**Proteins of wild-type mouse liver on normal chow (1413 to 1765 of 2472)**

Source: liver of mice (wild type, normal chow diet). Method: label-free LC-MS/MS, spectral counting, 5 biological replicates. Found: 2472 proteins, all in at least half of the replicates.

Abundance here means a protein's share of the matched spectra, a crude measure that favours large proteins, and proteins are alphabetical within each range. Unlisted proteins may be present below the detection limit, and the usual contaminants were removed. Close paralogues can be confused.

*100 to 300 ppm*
gene	accession	description
Abcb10	Q9JI39	ATP-binding cassette sub-family B member 10, mitochondrial
Acsl4	Q9QUJ7	Long-chain-fatty-acid--CoA ligase 4
Actl6a	Q9Z2N8	Actin-like protein 6A
Alcam	Q61490	CD166 antigen
Aldoc	P05063	Fructose-bisphosphate aldolase C
Ankfy1	Q810B6	Rabankyrin-5
Ap2m1	P84091	AP-2 complex subunit mu
Atad1	Q9D5T0	Outer mitochondrial transmembrane helix translocase
Atp6v1h	Q8BVE3	V-type proton ATPase subunit H
Ca14	Q9WVT6	Carbonic anhydrase 14
Cab39	Q06138	Calcium-binding protein 39
Casp3	P70677	Caspase-3
Ccar2	Q8VDP4	Cell cycle and apoptosis regulator protein 2
Cds2	Q99L43	Phosphatidate cytidylyltransferase 2
Cenpv	Q9CXS4	Centromere protein V
Cnpy2	Q9QXT0	Protein canopy homolog 2
Copz1	P61924	Coatomer subunit zeta-1
Coro1c	Q9WUM4	Coronin-1C
Dbnl	Q62418	Drebrin-like protein
Ddx21	Q9JIK5	Nucleolar RNA helicase 2
Denr	Q9CQJ6	Density-regulated protein
Drg1	P32233	Developmentally-regulated GTP-binding protein 1
Glb1	P23780	Beta-galactosidase
H1-2/H1-3	P15864	Histone H1.2
Hnrnpc	Q9Z204	Heterogeneous nuclear ribonucleoproteins C1/C2
Idnk	Q8R0J8	Probable gluconokinase
Igbp1	Q61249	Immunoglobulin-binding protein 1
Kdelr2	Q9CQM2	ER lumen protein-retaining receptor 2
Kif5b	Q61768	Kinesin-1 heavy chain
Lgals3bp	Q07797	Galectin-3-binding protein
Mcts1	Q9DB27	Malignant T-cell-amplified sequence 1
Mms19	Q9D071	MMS19 nucleotide excision repair protein homolog
Mrps2	Q924T2	Small ribosomal subunit protein uS2m
Mtx2	O88441	Metaxin-2
Mup1	P11588	Major urinary protein 1
Naxd	Q9CZ42	ATP-dependent (S)-NAD(P)H-hydrate dehydratase
Naxe	Q8K4Z3	NAD(P)H-hydrate epimerase
Pdhx	Q8BKZ9	Pyruvate dehydrogenase protein X component, mitochondrial
Pgm3	Q9CYR6	Phosphoacetylglucosamine mutase
Phkg2	Q9DB30	Phosphorylase b kinase gamma catalytic chain, liver/testis isoform
Pigr	O70570	Polymeric immunoglobulin receptor
Prkaa2	Q8BRK8	5'-AMP-activated protein kinase catalytic subunit alpha-2
Psma6	Q9QUM9	Proteasome subunit alpha type-6
Ptcd3	Q14C51	Small ribosomal subunit protein mS39
Purb	O35295	Transcriptional regulator protein Pur-beta
Rab11b	P46638	Ras-related protein Rab-11B
Ranbp2	Q9ERU9	E3 SUMO-protein ligase RanBP2
Rheb	Q921J2	GTP-binding protein Rheb
Rpl21	O09167	Large ribosomal subunit protein eL21
Rpl22l1	Q9D7S7	Ribosomal protein eL22-like 1
Rps12	P63323	Small ribosomal subunit protein eS12
Sec23b	Q9D662	Protein transport protein Sec23B
Sfxn2	Q925N2	Sideroflexin-2
Slc16a2	O70324	Monocarboxylate transporter 8
Slc25a22	Q9D6M3	Mitochondrial glutamate carrier 1
Slk	O54988	STE20-like serine/threonine-protein kinase
Snrnp70	Q62376	U1 small nuclear ribonucleoprotein 70 kDa
Sptb	P15508	Spectrin beta chain, erythrocytic
Srsf7	Q8BL97	Serine/arginine-rich splicing factor 7
Tmed2	Q9R0Q3	Transmembrane emp24 domain-containing protein 2
Top1	Q04750	DNA topoisomerase 1
Tor1aip2	Q8BYU6	Torsin-1A-interacting protein 2
Trim28	Q62318	Transcription intermediary factor 1-beta
Uba5	Q8VE47	Ubiquitin-like modifier-activating enzyme 5
Usp10	P52479	Ubiquitin carboxyl-terminal hydrolase 10

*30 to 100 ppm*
gene_name	protein_id	name
Abce1	P61222	ATP-binding cassette sub-family E member 1
Abcf3	Q8K268	ATP-binding cassette sub-family F member 3
Acot13	Q9CQR4	Acyl-coenzyme A thioesterase 13
Acox3	Q9EPL9	Peroxisomal acyl-coenzyme A oxidase 3
Adh4	Q9QYY9	All-trans-retinol dehydrogenase [NAD(+)] ADH4
Adss1	P28650	Adenylosuccinate synthetase isozyme 1
Adss2	P46664	Adenylosuccinate synthetase isozyme 2
Agpat2	Q8K3K7	1-acyl-sn-glycerol-3-phosphate acyltransferase beta
Aimp2	Q8R010	Aminoacyl tRNA synthase complex-interacting multifunctional protein 2
Akr1b1	P45376	Aldo-keto reductase family 1 member B1
Alg5	Q9DB25	Dolichyl-phosphate beta-glucosyltransferase
Alyref	O08583	THO complex subunit 4
Amfr	Q9R049	E3 ubiquitin-protein ligase AMFR
Amt	Q8CFA2	Aminomethyltransferase, mitochondrial
Anp32a	O35381	Acidic leucine-rich nuclear phosphoprotein 32 family member A
Anxa11	P97384	Annexin A11
Ap2s1	P62743	AP-2 complex subunit sigma
Ap3d1	O54774	AP-3 complex subunit delta-1
Arf5	P84084	ADP-ribosylation factor 5
Arf6	P62331	ADP-ribosylation factor 6
Arfgef2	A2A5R2	Brefeldin A-inhibited guanine nucleotide-exchange protein 2
Arhgdib	Q61599	Rho GDP-dissociation inhibitor 2
Asgr2	P24721	Asialoglycoprotein receptor 2
Atg4b	Q8BGE6	Cysteine protease ATG4B
Atp1a3	Q6PIC6	Sodium/potassium-transporting ATPase subunit alpha-3
Atp2b1/Atp2b4	G5E829	Plasma membrane calcium-transporting ATPase 1
Atp6v1b2	P62814	V-type proton ATPase subunit B, brain isoform
Atxn2	O70305	Ataxin-2
Babam2	Q8K3W0	BRISC and BRCA1-A complex member 2
Bag3	Q9JLV1	BAG family molecular chaperone regulator 3
Bcs1l	Q9CZP5	Mitochondrial chaperone BCS1
C1s1	Q8CG14	Complement C1s-1 subcomponent
C2cd2	E9Q3C1	C2 domain-containing protein 2
C8a	Q8K182	Complement component C8 alpha chain
C8b	Q8BH35	Complement component C8 beta chain
Ca5a	P23589	Carbonic anhydrase 5A, mitochondrial
Capn2	O08529	Calpain-2 catalytic subunit
Carhsp1	Q9CR86	Calcium-regulated heat stable protein 1
Cask	O70589	Peripheral plasma membrane protein CASK
Cbx3	P23198	Chromobox protein homolog 3
Cdipt	Q8VDP6	CDP-diacylglycerol--inositol 3-phosphatidyltransferase
Cdk5rap3	Q99LM2	CDK5 regulatory subunit-associated protein 3
Cdv3	Q4VAA2	Protein CDV3
Cfh	P06909	Complement factor H
Chchd2	Q9D1L0	Coiled-coil-helix-coiled-coil-helix domain-containing protein 2
Chordc1	Q9D1P4	Cysteine and histidine-rich domain-containing protein 1
Ckb	Q04447	Creatine kinase B-type
Clpb	Q60649	Mitochondrial disaggregase
Cnot1	Q6ZQ08	CCR4-NOT transcription complex subunit 1
Copg2	Q9QXK3	Coatomer subunit gamma-2
Coq7	P97478	NADPH-dependent 3-demethoxyubiquinone 3-hydroxylase, mitochondrial
Coro1a	O89053	Coronin-1A
Coro1b	Q9WUM3	Coronin-1B
Crkl	P47941	Crk-like protein
Cryzl1	Q921W4	Quinone oxidoreductase-like protein 1
Csde1	Q91W50	Cold shock domain-containing protein E1
Csnk1a1	Q8BK63	Casein kinase I isoform alpha
Ctsh	P49935	Pro-cathepsin H
Ctsl	P06797	Procathepsin L
Cttn	Q60598	Src substrate cortactin
Cul5	Q9D5V5	Cullin-5
Cyp4b1	Q64462	Cytochrome P450 4B1
Ddi2	A2ADY9	Protein DDI1 homolog 2
Ddx19a	Q61655	ATP-dependent RNA helicase DDX19A
Ddx58	DDX58_MOUSE	Probable ATP-dependent RNA helicase DDX58
Deptor	Q570Y9	DEP domain-containing mTOR-interacting protein
Dgat1	Q9Z2A7	Diacylglycerol O-acyltransferase 1
Dguok	Q9QX60	Deoxyguanosine kinase, mitochondrial
Dis3l2	Q8CI75	DIS3-like exonuclease 2
Dmd	P11531	Dystrophin
Dnajc25	A2ALW5	DnaJ homolog subfamily C member 25
Dpm1	O70152	Dolichol-phosphate mannosyltransferase subunit 1
Drg2	Q9QXB9	Developmentally-regulated GTP-binding protein 2
Ecsit	Q9QZH6	Evolutionarily conserved signaling intermediate in Toll pathway, mitochondrial
Efr3a	Q8BG67	Protein EFR3 homolog A
Eftud2	O08810	116 kDa U5 small nuclear ribonucleoprotein component
Eif4g3	Q80XI3	Eukaryotic translation initiation factor 4 gamma 3
Eif5	P59325	Eukaryotic translation initiation factor 5
Eif6	O55135	Eukaryotic translation initiation factor 6
Emc2	Q9CRD2	ER membrane protein complex subunit 2
Endog	O08600	Endonuclease G, mitochondrial
Enpp1	P06802	Ectonucleotide pyrophosphatase/phosphodiesterase family member 1
Epb41l2	O70318	Band 4.1-like protein 2
Eppk1	Q8R0W0	Epiplakin
Eps15	P42567	Epidermal growth factor receptor substrate 15
Ergic1	Q9DC16	Endoplasmic reticulum-Golgi intermediate compartment protein 1
Ero1a	Q8R180	ERO1-like protein alpha
Etf1	Q8BWY3	Eukaryotic peptide chain release factor subunit 1
Faf2	Q3TDN2	FAS-associated factor 2
Fam114a1	Q9D281	Protein Noxp20
Fam234a	Q8C0Z1	Protein FAM234A
Farp1	F8VPU2	FERM, ARHGEF and pleckstrin domain-containing protein 1
Fdxr	Q61578	NADPH:adrenodoxin oxidoreductase, mitochondrial
Fn3k	Q9ER35	Fructosamine-3-kinase
G3bp2	P97379	Ras GTPase-activating protein-binding protein 2
Gabarapl1	Q8R3R8	Gamma-aminobutyric acid receptor-associated protein-like 1
Gfm1	Q8K0D5	Elongation factor G, mitochondrial
Glrx3	Q9CQM9	Glutaredoxin-3
Gmppb	Q8BTZ7	Mannose-1-phosphate guanylyltransferase catalytic subunit beta
Gna11	P21278	Guanine nucleotide-binding protein subunit alpha-11
Gpx4	O70325	Phospholipid hydroperoxide glutathione peroxidase GPX4
H1-0	P10922	Histone H1.0
H1-1	P43275	Histone H1.1
H2-K1	P01901	H-2 class I histocompatibility antigen, K-B alpha chain
Habp4	Q9JKS5	Intracellular hyaluronan-binding protein 4
Hacd2	Q9D3B1	Very-long-chain (3R)-3-hydroxyacyl-CoA dehydratase 2
Hdhd5	Q91WM2	Haloacid dehalogenase-like hydrolase domain-containing 5
Herc4	Q6PAV2	Probable E3 ubiquitin-protein ligase HERC4
Hmox2	O70252	Heme oxygenase 2
Hnrnpa0	Q9CX86	Heterogeneous nuclear ribonucleoprotein A0
Hnrnph1	O35737	Heterogeneous nuclear ribonucleoprotein H
Hnrnpul2	Q00PI9	Heterogeneous nuclear ribonucleoprotein U-like protein 2
Hp	Q61646	Haptoglobin
Hpgd	Q8VCC1	15-hydroxyprostaglandin dehydrogenase [NAD(+)]
Hsph1	Q61699	Heat shock protein 105 kDa
Idh3g	P70404	Isocitrate dehydrogenase [NAD] subunit gamma 1, mitochondrial
Ifitm3	Q9CQW9	Interferon-induced transmembrane protein 3
Igkc	P01837	Immunoglobulin kappa constant
Itga1	Q3V3R4	Integrin alpha-1
Jup	Q02257	Junction plakoglobin
Kng1	O08677	Kininogen-1
Kpna6	O35345	Importin subunit alpha-7
L3hypdh	Q9CXA2	Trans-L-3-hydroxyproline dehydratase
Lamp2	P17047	Lysosome-associated membrane glycoprotein 2
Lancl2	Q9JJK2	LanC-like protein 2
Lasp1	Q61792	LIM and SH3 domain protein 1
Ldah	Q8BVA5	Lipid droplet-associated hydrolase
Lgmn	O89017	Legumain
Lpin1	Q91ZP3	Phosphatidate phosphatase LPIN1
Lrba	Q9ESE1	Lipopolysaccharide-responsive and beige-like anchor protein
Lsr	Q99KG5	Lipolysis-stimulated lipoprotein receptor
Luc7l2	Q7TNC4	Putative RNA-binding protein Luc7-like 2
Lypla2	Q9WTL7	Acyl-protein thioesterase 2
Macf1	Q9QXZ0	Microtubule-actin cross-linking factor 1, isoforms 1/2/3/4
Maip1	Q8BHE8	m-AAA protease-interacting protein 1, mitochondrial
Man2b2	O54782	Epididymis-specific alpha-mannosidase
Manf	Q9CXI5	Mesencephalic astrocyte-derived neurotrophic factor
Maoa	Q64133	Amine oxidase [flavin-containing] A
Map2k2	Q63932	Dual specificity mitogen-activated protein kinase kinase 2
Map2k3	O09110	Dual specificity mitogen-activated protein kinase kinase 3
Map2k4	P47809	Dual specificity mitogen-activated protein kinase kinase 4
Map4	P27546	Microtubule-associated protein 4
Mat2b	Q99LB6	Methionine adenosyltransferase 2 subunit beta
Mboat7	Q8CHK3	Membrane-bound acylglycerophosphatidylinositol O-acyltransferase MBOAT7
Mesd	Q9ERE7	LRP chaperone MESD
Metap2	O08663	Methionine aminopeptidase 2
Mgst3	Q9CPU4	Glutathione S-transferase 3, mitochondrial
Mocos	Q14CH1	Molybdenum cofactor sulfurase
Mocs3	A2BDX3	Adenylyltransferase and sulfurtransferase MOCS3
Mpi	Q924M7	Mannose-6-phosphate isomerase
Mpp6	MPP6_MOUSE	MAGUK p55 subfamily member 6
Mrpl1	Q99N96	Large ribosomal subunit protein uL1m
Mrpl10	Q3TBW2	Large ribosomal subunit protein uL10m
Mrpl45	Q9D0Q7	Large ribosomal subunit protein mL45
Mrps30	Q9D0G0	Large ribosomal subunit protein mL65
Mrps31	Q61733	Small ribosomal subunit protein mS31
Mrps34	Q9JIK9	Small ribosomal subunit protein mS34
Mta2	Q9R190	Metastasis-associated protein MTA2
Mtch1	Q791T5	Mitochondrial carrier homolog 1
Mtdh	Q80WJ7	Protein LYRIC
Mup2	P11589	Major urinary protein 2
Myh10	Q61879	Myosin-10
Mylk	Q6PDN3	Myosin light chain kinase, smooth muscle
Nap1l4	Q78ZA7	Nucleosome assembly protein 1-like 4
Nat2	P50295	Arylamine N-acetyltransferase 2
Ndufb11	O09111	NADH dehydrogenase [ubiquinone] 1 beta subcomplex subunit 11, mitochondrial
Ndufb6	Q3UIU2	NADH dehydrogenase [ubiquinone] 1 beta subcomplex subunit 6
Ndufc2	Q9CQ54	NADH dehydrogenase [ubiquinone] 1 subunit C2
Nedd8	P29595	Ubiquitin-like protein NEDD8
Nop58	Q6DFW4	Nucleolar protein 58
Nsun2	Q1HFZ0	RNA cytosine C(5)-methyltransferase NSUN2
Nt5c2	Q3V1L4	Cytosolic purine 5'-nucleotidase
Nubpl	Q9CWD8	Iron-sulfur cluster transfer protein NUBPL
Nudt2	P56380	Bis(5'-nucleosyl)-tetraphosphatase [asymmetrical]
Nup155	Q99P88	Nuclear pore complex protein Nup155
Ociad2	Q9D8W7	OCIA domain-containing protein 2
Ogfr	Q99PG2	Opioid growth factor receptor
Pacsin3	Q99JB8	Protein kinase C and casein kinase II substrate protein 3
Parp1	P11103	Poly [ADP-ribose] polymerase 1
Pepd	Q11136	Xaa-Pro dipeptidase
Pex1	Q5BL07	Peroxisomal ATPase PEX1
Pfas	Q5SUR0	Phosphoribosylformylglycinamidine synthase
Pfkm	P47857	ATP-dependent 6-phosphofructokinase, muscle type
Pgrmc2	Q80UU9	Membrane-associated progesterone receptor component 2
Phkb	Q7TSH2	Phosphorylase b kinase regulatory subunit beta
Pon3	Q62087	Serum paraoxonase/lactonase 3
Ppcs	Q8VDG5	Phosphopantothenate--cysteine ligase
Ppif	Q99KR7	Peptidyl-prolyl cis-trans isomerase F, mitochondrial
Ppp2r5a	Q6PD03	Serine/threonine-protein phosphatase 2A 56 kDa regulatory subunit alpha isoform
Ppp6c	Q9CQR6	Serine/threonine-protein phosphatase 6 catalytic subunit
Ppp6r1	Q7TSI3	Serine/threonine-protein phosphatase 6 regulatory subunit 1
Prkaca	P05132	cAMP-dependent protein kinase catalytic subunit alpha
Prkra	Q9WTX2	Interferon-inducible double-stranded RNA-dependent protein kinase activator A
Psip1	Q99JF8	PC4 and SFRS1-interacting protein
Psmb6	Q60692	Proteasome subunit beta type-6
Psmd4	O35226	26S proteasome non-ATPase regulatory subunit 4
Psme3	P61290	Proteasome activator complex subunit 3
Ptgr2	Q8VDQ1	Prostaglandin reductase 2
Ptpn6	P29351	Tyrosine-protein phosphatase non-receptor type 6
Rab18	P35293	Ras-related protein Rab-18
Rab7a	P51150	Ras-related protein Rab-7a
Rab8a	P55258	Ras-related protein Rab-8A
Raly	Q64012	RNA-binding protein Raly
Rars2	Q3U186	Probable arginine--tRNA ligase, mitochondrial
Rbm25	B2RY56	RNA-binding protein 25
Rbp4	Q00724	Retinol-binding protein 4
Rbpms	Q9WVB0	RNA-binding protein with multiple splicing
Rcc1	Q8VE37	Regulator of chromosome condensation
Rpe	Q8VEE0	Ribulose-phosphate 3-epimerase
Rpl18	P35980	Large ribosomal subunit protein eL18
Rpl18a	P62717	Large ribosomal subunit protein eL20
Rpl19	P84099	Large ribosomal subunit protein eL19
Rpl23	P62830	Large ribosomal subunit protein uL14
Rpl27	P61358	Large ribosomal subunit protein eL27
Rprd1b	Q9CSU0	Regulation of nuclear pre-mRNA domain-containing protein 1B
Rps25	P62852	Small ribosomal subunit protein eS25
Rps26	P62855	Small ribosomal subunit protein eS26
Rtn4	Q99P72	Reticulon-4
Sco1	Q5SUC9	Protein SCO1 homolog, mitochondrial
Sdsl	Q8R238	Serine dehydratase-like
Sec11a	Q9R0P6	Signal peptidase complex catalytic subunit SEC11A
Sec13	Q9D1M0	Protein SEC13 homolog
Selenof	Q9ERR7	Selenoprotein F
Sephs1	Q8BH69	Selenide, water dikinase 1
Setd3	Q91WC0	Actin-histidine N-methyltransferase
Sgk2	Q9QZS5	Serine/threonine-protein kinase Sgk2
Skp1	Q9WTX5	S-phase kinase-associated protein 1
Slc12a7	Q9WVL3	Solute carrier family 12 member 7
Slc25a23	Q6GQS1	Mitochondrial adenyl nucleotide antiporter SLC25A23
Smpdl3a	P70158	Cyclic GMP-AMP phosphodiesterase SMPDL3A
Snrpa1	P57784	U2 small nuclear ribonucleoprotein A'
Snx3	O70492	Sorting nexin-3
Soat2	O88908	Sterol O-acyltransferase 2
Sod3	O09164	Extracellular superoxide dismutase [Cu-Zn]
Spryd4	Q91WK1	SPRY domain-containing protein 4
Sra1	Q80VJ2	Steroid receptor RNA activator 1
Srrm1	Q52KI8	Serine/arginine repetitive matrix protein 1
Srrm2	Q8BTI8	Serine/arginine repetitive matrix protein 2
Srsf10	Q9R0U0	Serine/arginine-rich splicing factor 10
Srsf5	O35326	Serine/arginine-rich splicing factor 5
Ssr1	Q9CY50	Translocon-associated protein subunit alpha
Stard4	Q99JV5	StAR-related lipid transfer protein 4
Stat5b	P42232	Signal transducer and activator of transcription 5B
Sts	P50427	Steryl-sulfatase
Stx4	P70452	Syntaxin-4
Stxbp3	Q60770	Syntaxin-binding protein 3
Sub1	P11031	Activated RNA polymerase II transcriptional coactivator p15
Sult1c2	Q9D939	Sulfotransferase 1C2
Sult2a1	P52843	Sulfotransferase 2A1
Supt5h	O55201	Transcription elongation factor SPT5
Syap1	Q9D5V6	Synapse-associated protein 1
Synj2bp	Q9D6K5	Synaptojanin-2-binding protein
Tango2	P54797	Transport and Golgi organization 2 homolog
Taok3	Q8BYC6	Serine/threonine-protein kinase TAO3
Tap1	P21958	Antigen peptide transporter 1
Tap2	P36371	Antigen peptide transporter 2
Tbc1d8b	A3KGB4	TBC1 domain family member 8B
Tbcb	Q9D1E6	Tubulin-folding cofactor B
Thrap3	Q569Z6	Thyroid hormone receptor-associated protein 3
Thumpd1	Q99J36	THUMP domain-containing protein 1
Tial1	P70318	Nucleolysin TIAR
Tm9sf3	Q9ET30	Transmembrane 9 superfamily member 3
Tmem126a	Q9D8Y1	Transmembrane protein 126A
Tmx3	Q8BXZ1	Protein disulfide-isomerase TMX3
Tnks1bp1	P58871	182 kDa tankyrase-1-binding protein
Tnpo3	Q6P2B1	Transportin-3
Tomm40	Q9QYA2	Mitochondrial import receptor subunit TOM40 homolog
Top2b	Q64511	DNA topoisomerase 2-beta
Trim25	Q61510	E3 ubiquitin/ISG15 ligase TRIM25
Trip12	G5E870	E3 ubiquitin-protein ligase TRIP12
Tsn	Q62348	Translin
Tuba4a	P68368	Tubulin alpha-4A chain
Tubb6	Q922F4	Tubulin beta-6 chain
Txn2	P97493	Thioredoxin, mitochondrial
Ube2k	P61087	Ubiquitin-conjugating enzyme E2 K
Ufc1	Q9CR09	Ubiquitin-fold modifier-conjugating enzyme 1
Ufd1	P70362	Ubiquitin recognition factor in ER-associated degradation protein 1
Ufsp2	Q99K23	Ufm1-specific protease 2
Upp2	Q8CGR7	Uridine phosphorylase 2
Vat1	Q62465	Synaptic vesicle membrane protein VAT-1 homolog
Vps26b	Q8C0E2	Vacuolar protein sorting-associated protein 26B
Vtn	P29788	Vitronectin
Washc2	Q6PGL7	WASH complex subunit 2
Xpo7	Q9EPK7	Exportin-7
Xrcc5	P27641	X-ray repair cross-complementing protein 5
Xrcc6	P23475	X-ray repair cross-complementing protein 6
Yes1	Q04736	Tyrosine-protein kinase Yes
Ywhah	P68510	14-3-3 protein eta